# Metabolites identified by spectral matching in pooled tissues of the broadleaf holly Ilex latifolia

Ilex latifolia is an evergreen holly whose leaves are used in East Asia to make kuding tea, a bitter herbal drink. Extracts from several of its tissues were pooled and analysed by liquid chromatography with tandem mass spectrometry. Compounds were named by matching their fragment spectra to reference libraries, giving a reference list of what the plant contains rather than a comparison between tissues.

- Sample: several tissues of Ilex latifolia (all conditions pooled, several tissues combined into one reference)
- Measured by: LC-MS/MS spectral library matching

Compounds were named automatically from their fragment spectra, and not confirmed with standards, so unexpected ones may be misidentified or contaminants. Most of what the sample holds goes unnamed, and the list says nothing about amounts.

- 2-Isopropylmalic acid
- 3'-AMP
- 3,4,5-Trimethoxyphenol
- 3,4-Dicaffeoylquinic acid
- 3-O-Feruloylquinic acid
- 4-Feruloylquinic acid
- 4-p-Coumaroylquinic acid
- 5'-Methylthioadenosine
- Azelaic acid
- Caffeoylquinic acid
- Chlorogenic acid
- Choline
- Citric acid
- Coniferyl aldehyde
- Cryptochlorogenic acid
- Dehydroascorbic acid
- FMN
- Glutamic acid
- Loliolide
- Methylglutaric acid
- N-Acetylphenylalanine
- N6-Threonylcarbamoyladenosine
- Pantothenic acid
- Phenylalanine
- Pinoresinol
- Quinic acid
- Riboflavin
- Sebacic acid
- Suberic acid
- Syringaldehyde
- Undecanedioic acid

Esters of quinic acid with hydroxycinnamic acids are prominent in the list, including caffeoyl, feruloyl, p-coumaroyl and dicaffeoyl forms, in line with the known richness of holly leaves in chlorogenic acids. Positional isomers such as chlorogenic and cryptochlorogenic acid are hard to tell apart by library matching alone, so their exact assignments are tentative. A series of medium-chain dicarboxylic acids (azelaic, suberic, sebacic and undecanedioic acid) also appears, along with phenylpropanoid relatives such as coniferyl aldehyde, syringaldehyde and the lignan pinoresinol.